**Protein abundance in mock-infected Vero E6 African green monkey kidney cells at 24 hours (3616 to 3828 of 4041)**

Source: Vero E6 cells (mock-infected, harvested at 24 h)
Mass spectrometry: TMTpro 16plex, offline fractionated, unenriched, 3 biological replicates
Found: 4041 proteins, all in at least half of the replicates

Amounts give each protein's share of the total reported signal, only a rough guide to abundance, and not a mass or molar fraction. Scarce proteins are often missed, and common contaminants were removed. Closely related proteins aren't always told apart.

ADNP – Activity dependent neuroprotector homeobox: 32 ppm
C2CD5 – C2 calcium dependent domain containing 5: 32 ppm
GON7 – GON7 subunit of KEOPS complex: 32 ppm
CIP2A – Cell proliferation regulating inhibitor of protein phosphatase 2A: 32 ppm
CASC4 – Cancer susceptibility 4: 32 ppm
MRPS2 – Mitochondrial ribosomal protein S2: 32 ppm
BRD7 – Bromodomain containing 7: 32 ppm
ATXN1L – Ataxin 1 like: 32 ppm
TIMM13 – Translocase of inner mitochondrial membrane 13: 32 ppm
UBFD1 – Ubiquitin family domain containing 1: 32 ppm
PRXL2A – Peroxiredoxin like 2A: 32 ppm
PLEKHO2 – PH domain-containing protein: 32 ppm
ACSS3 – Acyl-CoA synthetase short chain family member 3: 32 ppm
C7orf25 – Chromosome 7 open reading frame 25: 32 ppm
DCP1A – Decapping mRNA 1A: 32 ppm
TOLLIP – Toll interacting protein: 32 ppm
CGNL1 – Cingulin like 1: 32 ppm
ZHX1 – Zinc fingers and homeoboxes 1: 32 ppm
ARID1A – AT-rich interaction domain 1A: 32 ppm
SUFU – Suppressor of fused homolog: 32 ppm
POP4 – Ribonuclease P protein subunit p29: 32 ppm
PDS5B – PDS5 cohesin associated factor B: 32 ppm
ALAS1 – 5-aminolevulinate synthase: 32 ppm
PAX8 – Paired box 8: 31 ppm
OSBPL8 – Oxysterol-binding protein: 31 ppm
LRSAM1 – Leucine rich repeat and sterile alpha motif containing 1: 31 ppm
MCUR1 – Mitochondrial calcium uniporter regulator 1: 31 ppm
EXOSC2 – Exosome component 2: 31 ppm
TIMM21 – Translocase of inner mitochondrial membrane 21: 31 ppm
NUP160 – Nucleoporin 160: 31 ppm
TNIP1 – TNFAIP3 interacting protein 1: 31 ppm
NEO1 – Neogenin 1: 31 ppm
PXN – Paxillin: 31 ppm
GET1 – Guided entry of tail-anchored proteins factor 1: 31 ppm
DTNA – Dystrobrevin: 31 ppm
SH3D19 – SH3 domain containing 19: 31 ppm
GATD1 – Glutamine amidotransferase like class 1 domain containing 1: 31 ppm
EXOSC5 – Exosome component 5: 31 ppm
A0A0D9RJH6 – Thiolase N-terminal domain-containing protein: 31 ppm
RILPL2 – Rab interacting lysosomal protein like 2: 31 ppm
GNA12 – G protein subunit alpha 12: 31 ppm
AP3M1 – AP-3 complex subunit mu-1: 31 ppm
ESPL1 – Extra spindle pole bodies like 1, separase: 31 ppm
INTS10 – Integrator complex subunit 10: 31 ppm
PCDH1 – Protocadherin 1: 31 ppm
ARPC1B – Actin-related protein 2/3 complex subunit: 31 ppm
CHORDC1 – Cysteine and histidine rich domain containing 1: 31 ppm
TNRC6B – Trinucleotide repeat containing adaptor 6B: 31 ppm
NOTCH2 – Notch receptor 2: 31 ppm
NSMCE4A – Non-structural maintenance of chromosomes element 4: 31 ppm
SEZ6L2 – Seizure related 6 homolog like 2: 31 ppm
BRCC3 – MPN domain-containing protein: 30 ppm
RBM19 – RNA binding motif protein 19: 30 ppm
ARID2 – AT-rich interaction domain 2: 30 ppm
WDR12 – Ribosome biogenesis protein WDR12: 30 ppm
PRKAR2B – Protein kinase cAMP-dependent type II regulatory subunit beta: 30 ppm
ARMH3 – Armadillo like helical domain containing 3: 30 ppm
TJP2 – Tight junction protein 2: 30 ppm
ZNF22 – Zinc finger protein 22: 30 ppm
BCS1L – BCS1 homolog, ubiquinol-cytochrome c reductase complex chaperone: 30 ppm
ELAC1 – ElaC ribonuclease Z 1: 30 ppm
UPF3B – UPF3B regulator of nonsense mediated mRNA decay: 30 ppm
NAB2 – NGFI-A binding protein 2: 30 ppm
RTN4IP1 – Reticulon 4 interacting protein 1: 30 ppm
A0A0D9RBZ1 – L antigen family member 3: 30 ppm
CRAT – Carnitine O-acetyltransferase: 30 ppm
CASP2 – Caspase 2: 30 ppm
THG1L – tRNA(His) guanylyltransferase: 30 ppm
SGO2 – Shugoshin 2: 30 ppm
AKAP8L – A-kinase anchoring protein 8 like: 30 ppm
DYM – Dymeclin: 30 ppm
A0A0D9RPI5 – C3H1-type domain-containing protein: 30 ppm
SETD7 – Histone-lysine N-methyltransferase SETD7: 30 ppm
POLA2 – DNA polymerase alpha subunit B: 30 ppm
DBR1 – Debranching RNA lariats 1: 30 ppm
A0A0D9QUH5 – AAA+ ATPase domain-containing protein: 29 ppm
RAB22A – RAB22A, member RAS oncogene family: 29 ppm
DPH5 – Diphthamide biosynthesis 5: 29 ppm
MYC – Myc proto-oncogene protein: 29 ppm
TTC5 – Tetratricopeptide repeat domain 5: 29 ppm
TOR1AIP2 – Torsin 1A interacting protein 2: 29 ppm
WDR77 – WD repeat domain 77: 29 ppm
BCL2L2 – BCL2 like 2: 29 ppm
CEP131 – Centrosomal protein 131: 29 ppm
MXRA7 – Matrix remodeling associated 7: 29 ppm
SIRT1 – Sirtuin 1: 29 ppm
RNF185 – Ring finger protein 185: 29 ppm
A0A0D9RR70 – AAA_11 domain-containing protein: 29 ppm
POGLUT1 – Protein O-glucosyltransferase 1: 29 ppm
GAB1 – GRB2 associated binding protein 1: 29 ppm
A0A0D9QY57 – Fip1 domain-containing protein: 29 ppm
MRPS23 – Mitochondrial ribosomal protein S23: 29 ppm
ARFGAP1 – ADP ribosylation factor GTPase activating protein 1: 29 ppm
CLDN1 – Claudin: 29 ppm
A0A0D9R5P2 – Large ribosomal subunit protein mL49: 29 ppm
TRMU – tRNA 5-methylaminomethyl-2-thiouridylate methyltransferase: 28 ppm
CLCF1 – Cardiotrophin like cytokine factor 1: 28 ppm
ST6GALNAC4 – ST6 N-acetylgalactosaminide alpha-2,6-sialyltransferase 4: 28 ppm
PHYHIPL – Phytanoyl-CoA 2-hydroxylase interacting protein like: 28 ppm
STK3 – Serine/threonine kinase 3: 28 ppm
MLH1 – MutL homolog 1: 28 ppm
NSMCE3 – NSE3 homolog, SMC5-SMC6 complex component: 28 ppm
CCDC59 – Coiled-coil domain containing 59: 28 ppm
CIAO3 – Cytosolic iron-sulfur assembly component 3: 28 ppm
UIMC1 – Ubiquitin interaction motif containing 1: 28 ppm
ARMCX4 – Armadillo repeat containing X-linked 4: 28 ppm
TRAPPC5 – Trafficking protein particle complex subunit 5: 28 ppm
MOSPD2 – Motile sperm domain containing 2: 28 ppm
TIMM22 – Translocase of inner mitochondrial membrane 22: 28 ppm
P3H4 – Prolyl 3-hydroxylase family member 4 (non-enzymatic): 28 ppm
MCM10 – Minichromosome maintenance 10 replication initiation factor: 28 ppm
CUL1 – Cullin 1: 28 ppm
B4GALT4 – Beta-1,4-galactosyltransferase 4: 28 ppm
WASF1 – WASP family member 1: 28 ppm
FLVCR1 – Feline leukemia virus subgroup C cellular receptor 1: 28 ppm
FHL3 – Four and a half LIM domains 3: 28 ppm
INPP5A – Inositol polyphosphate-5-phosphatase A: 27 ppm
TECPR1 – Tectonin beta-propeller repeat containing 1: 27 ppm
RPS6KB1 – Ribosomal protein S6 kinase: 27 ppm
CLK1 – CDC like kinase 1: 27 ppm
LHPP – Phospholysine phosphohistidine inorganic pyrophosphate phosphatase: 27 ppm
RDH14 – Retinol dehydrogenase 14: 27 ppm
MSL1 – MSL complex subunit 1: 27 ppm
PPP2CB – Serine/threonine-protein phosphatase: 27 ppm
STRN – Striatin: 27 ppm
VPS26B – VPS26, retromer complex component B: 27 ppm
ABLIM3 – Actin binding LIM protein family member 3: 27 ppm
EP300 – E1A binding protein p300: 27 ppm
RALGAPA1 – Ral GTPase activating protein catalytic alpha subunit 1: 27 ppm
TSC22D2 – TSC22 domain family member 2: 27 ppm
PGAM5 – PGAM family member 5, mitochondrial serine/threonine protein phosphatase: 27 ppm
CYP51A1 – Cytochrome P450 family 51 subfamily A member 1: 26 ppm
APC – APC regulator of WNT signaling pathway: 26 ppm
SMARCD2 – SWI/SNF related, matrix associated, actin dependent regulator of chromatin, subfamily d, member 2: 26 ppm
CDKAL1 – CDK5 regulatory subunit associated protein 1 like 1: 26 ppm
TIMM23 – Mitochondrial import inner membrane translocase subunit TIM23: 26 ppm
A0A0D9QX21 – Large ribosomal subunit protein uL1m: 26 ppm
TDRD7 – Tudor domain containing 7: 26 ppm
PHF8 – PHD finger protein 8: 26 ppm
LRRC40 – Leucine rich repeat containing 40: 26 ppm
RIPK1 – Receptor interacting serine/threonine kinase 1: 26 ppm
ST7 – Suppression of tumorigenicity 7: 26 ppm
EARS2 – Glutamyl-tRNA synthetase 2, mitochondrial: 26 ppm
CHCHD6 – MICOS complex subunit: 26 ppm
BRF1 – BRF1 RNA polymerase III transcription initiation factor subunit: 26 ppm
PCNX3 – Pecanex 3: 26 ppm
YOD1 – YOD1 deubiquitinase: 26 ppm
ISCU – Iron-sulfur cluster assembly enzyme: 26 ppm
TRIM14 – Tripartite motif containing 14: 26 ppm
FBXO22 – F-box protein 22: 26 ppm
EIPR1 – EARP complex and GARP complex interacting protein 1: 26 ppm
SEMA7A – Semaphorin 7A (John Milton Hagen blood group): 26 ppm
ZYX – Zyxin: 26 ppm
RBM15B – RNA binding motif protein 15B: 25 ppm
PACSIN3 – Protein kinase C and casein kinase substrate in neurons 3: 25 ppm
A0A0D9S8N2 – TAR DNA-binding protein 43: 25 ppm
ZCCHC3 – Zinc finger CCHC-type containing 3: 25 ppm
FBXO44 – F-box protein 44: 25 ppm
WAC – WW domain containing adaptor with coiled-coil: 25 ppm
DGKA – Diacylglycerol kinase: 25 ppm
TNRC6A – Trinucleotide repeat containing adaptor 6A: 25 ppm
SRR – Serine racemase: 25 ppm
GATC – Glutamyl-tRNA(Gln) amidotransferase subunit C, mitochondrial: 25 ppm
PEF1 – Penta-EF-hand domain containing 1: 25 ppm
PACS2 – Phosphofurin acidic cluster sorting protein 2: 25 ppm
MED19 – Mediator of RNA polymerase II transcription subunit 19: 25 ppm
ZZEF1 – Zinc finger ZZ-type and EF-hand domain containing 1: 25 ppm
LIG3 – DNA ligase: 25 ppm
POLG2 – DNA polymerase gamma 2, accessory subunit: 25 ppm
MSI1 – Musashi RNA binding protein 1: 25 ppm
NCDN – Neurochondrin: 25 ppm
CD82 – Tetraspanin: 25 ppm
ACTR5 – Actin related protein 5: 25 ppm
ELP4 – Elongator acetyltransferase complex subunit 4: 25 ppm
FANCG – FA complementation group G: 25 ppm
MED24 – Mediator complex subunit 24: 25 ppm
TIMELESS – Timeless circadian regulator: 25 ppm
SIPA1L1 – Signal induced proliferation associated 1 like 1: 25 ppm
A0A0D9RZ81 – Creatine kinase B-type: 25 ppm
IP6K1 – Kinase: 25 ppm
TRAPPC3 – Trafficking protein particle complex subunit: 25 ppm
IVNS1ABP – Influenza virus NS1A binding protein: 25 ppm, seen in 2 of 3
PHF23 – PHD finger protein 23: 25 ppm
CCDC90B – Coiled-coil domain containing 90B: 25 ppm
CLEC16A – C-type lectin domain containing 16A: 24 ppm
SLC29A1 – Solute carrier family 29 member 1 (Augustine blood group): 24 ppm
PTPN1 – Tyrosine-protein phosphatase non-receptor type: 24 ppm
AP3S1 – AP complex subunit sigma: 24 ppm
C1orf50 – Chromosome 1 open reading frame 50: 24 ppm
NDFIP2 – Nedd4 family interacting protein 2: 24 ppm
PTPRS – Protein tyrosine phosphatase receptor type S: 24 ppm
VWA5A – von Willebrand factor A domain containing 5A: 24 ppm
MRPS14 – Mitochondrial ribosomal protein S14: 24 ppm
CEP192 – Centrosomal protein 192: 24 ppm
PAIP1 – Poly(A) binding protein interacting protein 1: 24 ppm
R3HDM4 – R3H domain containing 4: 24 ppm
TMEM177 – Transmembrane protein 177: 23 ppm
A0A0D9R1K8 – BolA-like protein 2: 23 ppm
RADX – RPA1 related single stranded DNA binding protein, X-linked: 23 ppm
ANGEL1 – Angel homolog 1: 23 ppm
ECT2 – Epithelial cell transforming 2: 23 ppm
EXOC4 – Exocyst complex component 4: 23 ppm
NTHL1 – Endonuclease III-like protein 1: 23 ppm
BRD2 – Bromodomain containing 2: 23 ppm
ITPA – Inosine triphosphate pyrophosphatase: 23 ppm
CBR1 – Carbonyl reductase 1: 23 ppm
PPIL2 – Peptidylprolyl isomerase like 2: 23 ppm
PNKP – Polynucleotide kinase 3-phosphatase: 23 ppm
TONSL – Tonsoku like, DNA repair protein: 23 ppm
UBE2L6 – Ubiquitin conjugating enzyme E2 L6: 23 ppm
INTS11 – Integrator complex subunit 11: 23 ppm
BLM – BLM RecQ like helicase: 23 ppm
GAR1 – H/ACA ribonucleoprotein complex subunit: 23 ppm